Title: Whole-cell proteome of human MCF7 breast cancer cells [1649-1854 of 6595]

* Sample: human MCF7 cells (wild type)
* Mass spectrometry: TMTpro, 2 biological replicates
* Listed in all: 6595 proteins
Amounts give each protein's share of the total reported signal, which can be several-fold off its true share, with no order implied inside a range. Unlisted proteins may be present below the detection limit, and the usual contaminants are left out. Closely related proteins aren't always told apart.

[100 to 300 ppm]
Gene name	Protein name
ABCC1	Multidrug resistance-associated protein 1
ACADM	Medium-chain specific acyl-CoA dehydrogenase, mitochondrial
ACBD3	Golgi resident protein GCP60
AHCYL1	S-adenosylhomocysteine hydrolase-like protein 1
ANO10	Anoctamin-10
ANXA11	Annexin A11
AP4E1	AP-4 complex subunit epsilon-1
ARAP1	Arf-GAP with Rho-GAP domain, ANK repeat and PH domain-containing protein 1
ARHGAP5	Rho GTPase-activating protein 5
ARL2	ADP-ribosylation factor-like protein 2
ARL6IP5	PRA1 family protein 3
ARMCX3	Armadillo repeat-containing X-linked protein 3
ARMH3	Armadillo-like helical domain-containing protein 3
ARRB1	Beta-arrestin-1
ASL	Argininosuccinate lyase
ATG3	Ubiquitin-like-conjugating enzyme ATG3
ATPAF1	ATP synthase mitochondrial F1 complex assembly factor 1
BOP1	Ribosome biogenesis protein BOP1
BYSL	Bystin
C8orf82	UPF0598 protein C8orf82
CAPN2	Calpain-2 catalytic subunit
CD2AP	CD2-associated protein
CD2BP2	CD2 antigen cytoplasmic tail-binding protein 2
CDC42BPG	Serine/threonine-protein kinase MRCK gamma
CDK2	Cyclin-dependent kinase 2
CDK9	Cyclin-dependent kinase 9
CHCHD3	MICOS complex subunit MIC19
CISD2	CDGSH iron-sulfur domain-containing protein 2
CNBP	CCHC-type zinc finger nucleic acid binding protein
COG5	Conserved oligomeric Golgi complex subunit 5
COPS6	COP9 signalosome complex subunit 6
COX14	Cytochrome c oxidase assembly protein COX14
COX5A	Cytochrome c oxidase subunit 5A, mitochondrial
CPSF6	Cleavage and polyadenylation specificity factor subunit 6
CSNK2A1	Casein kinase II subunit alpha
CTSA	Lysosomal protective protein
CUL4A	Cullin-4A
CUTA	Protein CutA
DAP	Death-associated protein 1
DCAF11	DDB1- and CUL4-associated factor 11
DCPS	m7GpppX diphosphatase
DCTN3	Dynactin subunit 3
DCTPP1	dCTP pyrophosphatase 1
DCXR	L-xylulose reductase
DDI2	Protein DDI1 homolog 2
DDRGK1	DDRGK domain-containing protein 1
DDX20	Probable ATP-dependent RNA helicase DDX20
DDX39B	Spliceosome RNA helicase DDX39B
DDX52	Probable ATP-dependent RNA helicase DDX52
DDX54	ATP-dependent RNA helicase DDX54
DENND4C	DENN domain-containing protein 4C
DHX37	Probable ATP-dependent RNA helicase DHX37
DHX57	Putative ATP-dependent RNA helicase DHX57
DNAJC2	DnaJ homolog subfamily C member 2
DNMBP	Dynamin-binding protein
DOCK7	Dedicator of cytokinesis protein 7
EARS2	Nondiscriminating glutamyl-tRNA synthetase EARS2, mitochondrial
EML4	Echinoderm microtubule-associated protein-like 4
EPS8	Epidermal growth factor receptor kinase substrate 8
ERBIN	Erbin
EXOC6B	Exocyst complex component 6B
FAAH	Fatty-acid amide hydrolase 1
FAHD2A	Oxaloacetate tautomerase FAHD2A, mitochondrial
FAM136A	Protein FAM136A
FAR1	Fatty acyl-CoA reductase 1
FKBP8	Peptidyl-prolyl cis-trans isomerase FKBP8
FOXK1	Forkhead box protein K1
FUCA2	Plasma alpha-L-fucosidase
GALNT6	Polypeptide N-acetylgalactosaminyltransferase 6
GAR1	H/ACA ribonucleoprotein complex subunit 1
GCSH	Glycine cleavage system H protein, mitochondrial
GINS3	DNA replication complex GINS protein PSF3
GLTP	Glycolipid transfer protein
GLUD1	Glutamate dehydrogenase 1, mitochondrial
GRSF1	G-rich sequence factor 1
GTF2F2	General transcription factor IIF subunit 2
H1-0	Histone H1.0
HDGFL3	Hepatoma-derived growth factor-related protein 3
HGS	Hepatocyte growth factor-regulated tyrosine kinase substrate
HNRNPA0	Heterogeneous nuclear ribonucleoprotein A0
ILVBL	2-hydroxyacyl-CoA lyase 2
IRF2BP1	Interferon regulatory factor 2-binding protein 1
ITPA	Inosine triphosphate pyrophosphatase
ITSN2	Intersectin-2
KIAA1217	Sickle tail protein homolog
KIF21A	Kinesin-like protein KIF21A
KLHDC4	Kelch domain-containing protein 4
LACTB	Serine beta-lactamase-like protein LACTB, mitochondrial
LAMTOR5	Ragulator complex protein LAMTOR5
LAS1L	Ribosomal biogenesis protein LAS1L
LCP1	Plastin-2
LRSAM1	E3 ubiquitin-protein ligase LRSAM1
LUC7L2	Putative RNA-binding protein Luc7-like 2
MAN2A1	Alpha-mannosidase 2
MAOB	Amine oxidase [flavin-containing] B
MAP2K1	Dual specificity mitogen-activated protein kinase kinase 1
MAP2K4	Dual specificity mitogen-activated protein kinase kinase 4
MAPK3	Mitogen-activated protein kinase 3
MAPKAPK2	MAP kinase-activated protein kinase 2
MAPRE1	Microtubule-associated protein RP/EB family member 1
MESD	LRP chaperone MESD
METTL14	N(6)-adenosine-methyltransferase non-catalytic subunit METTL14
MGME1	Mitochondrial genome maintenance exonuclease 1
MORC2	ATPase MORC2
MPRIP	Myosin phosphatase Rho-interacting protein
MPST	3-mercaptopyruvate sulfurtransferase
MRPS7	Small ribosomal subunit protein uS7m
NARS2	Asparaginyl-tRNA synthetase
NCAM2	Neural cell adhesion molecule 2
NDC80	Kinetochore protein NDC80 homolog
NDUFA12	NADH dehydrogenase [ubiquinone] 1 alpha subcomplex subunit 12
NDUFA9	NADH dehydrogenase [ubiquinone] 1 alpha subcomplex subunit 9, mitochondrial
NELFE	Negative elongation factor E
NHLRC2	NHL repeat-containing protein 2
NOL7	U3 small nucleolar RNA-associated protein NOL7
NOP14	Nucleolar protein 14
NOTCH2	Neurogenic locus notch homolog protein 2
NSFL1C	NSFL1 cofactor p47
NUDT21	Cleavage and polyadenylation specificity factor subunit 5
NUP188	Nucleoporin NUP188
OGT	UDP-N-acetylglucosamine--peptide N-acetylglucosaminyltransferase 110 kDa subunit
ORC2	Origin recognition complex subunit 2
ORC4	Origin recognition complex subunit 4
OTUB1	Ubiquitin thioesterase OTUB1
PACSIN2	Protein kinase C and casein kinase substrate in neurons protein 2
PAK4	Serine/threonine-protein kinase PAK 4
PAN2	PAN2-PAN3 deadenylation complex catalytic subunit PAN2
PANK4	4'-phosphopantetheine phosphatase
PDAP1	28 kDa heat- and acid-stable phosphoprotein
PDCD5	Programmed cell death protein 5
PIK3C3	Phosphatidylinositol 3-kinase catalytic subunit type 3
PKMYT1	Membrane-associated tyrosine- and threonine-specific cdc2-inhibitory kinase
PLS1	Plastin-1
PLXNB2	Plexin-B2
POLR1E	DNA-directed RNA polymerase I subunit RPA49
PPME1	Protein phosphatase methylesterase 1
PPP2R5E	Serine/threonine-protein phosphatase 2A 56 kDa regulatory subunit epsilon isoform
PPT1	Palmitoyl-protein thioesterase 1
PREB	Guanine nucleotide-exchange factor SEC12
PRKAA1	5'-AMP-activated protein kinase catalytic subunit alpha-1
PRPF38A	Pre-mRNA-splicing factor 38A
PRPSAP1	Phosphoribosyl pyrophosphate synthase-associated protein 1
PRRC1	Protein PRRC1
PSMB4	Proteasome subunit beta type-4
PSMD8	26S proteasome non-ATPase regulatory subunit 8
PSPH	Phosphoserine phosphatase
PTGR1	Prostaglandin reductase 1
PTK2	Focal adhesion kinase 1
RAB27B	Ras-related protein Rab-27B
RALY	RNA-binding protein Raly
RAPH1	Ras-associated and pleckstrin homology domains-containing protein 1
RFC1	Replication factor C subunit 1
RHPN2	Rhophilin-2
RIPK1	Receptor-interacting serine/threonine-protein kinase 1
RMC1	Regulator of MON1-CCZ1 complex
RNASEH2A	Ribonuclease H2 subunit A
RNMT	mRNA cap guanine-N(7) methyltransferase
RPL14	Large ribosomal subunit protein eL14
RPL29	Large ribosomal subunit protein eL29
RTF2	Replication termination factor 2
RUFY1	RUN and FYVE domain-containing protein 1
SAP18	Histone deacetylase complex subunit SAP18
SCAF8	SR-related and CTD-associated factor 8
SCPEP1	Retinoid-inducible serine carboxypeptidase
SCRN1	Secernin-1
SEC11A	Signal peptidase complex catalytic subunit SEC11A
SEC23A	Protein transport protein Sec23A
SH3BP1	SH3 domain-binding protein 1
SLC35B2	Adenosine 3'-phospho 5'-phosphosulfate transporter 1
SMARCA2	SWI/SNF-related matrix-associated actin-dependent regulator of chromatin subfamily A member 2
SMG1	Serine/threonine-protein kinase SMG1
SMU1	WD40 repeat-containing protein SMU1
SMYD5	Protein-lysine N-trimethyltransferase SMYD5
SNW1	SNW domain-containing protein 1
SPCS3	Signal peptidase complex subunit 3
SRM	Spermidine synthase
STXBP2	Syntaxin-binding protein 2
TAF7	Transcription initiation factor TFIID subunit 7
TBC1D23	TBC1 domain family member 23
TES	Testin
TK1	Thymidine kinase, cytosolic
TM9SF3	Transmembrane 9 superfamily member 3
TMED9	Transmembrane emp24 domain-containing protein 9
TOM1	Target of Myb1 membrane trafficking protein
TP53BP1	TP53-binding protein 1
TRAPPC4	Trafficking protein particle complex subunit 4
TRIM26	Tripartite motif-containing protein 26
TSR1	Pre-rRNA-processing protein TSR1 homolog
TST	Thiosulfate sulfurtransferase
TTC27	Tetratricopeptide repeat protein 27
TUBGCP2	Gamma-tubulin complex component 2
UACA	Uveal autoantigen with coiled-coil domains and ankyrin repeats
UAP1	UDP-N-acetylhexosamine pyrophosphorylase
UBE2V1	Ubiquitin-conjugating enzyme E2 variant 1
UBE4B	Ubiquitin conjugation factor E4 B
UPF2	Regulator of nonsense transcripts 2
UTP15	U3 small nucleolar RNA-associated protein 15 homolog
VAC14	Protein VAC14 homolog
VAV2	Guanine nucleotide exchange factor VAV2
VWA8	von Willebrand factor A domain-containing protein 8
WASHC4	WASH complex subunit 4
YEATS4	YEATS domain-containing protein 4
YIPF3	Protein YIPF3
YKT6	Synaptobrevin homolog YKT6
ZC3H14	Zinc finger CCCH domain-containing protein 14
ZPR1	Zinc finger protein ZPR1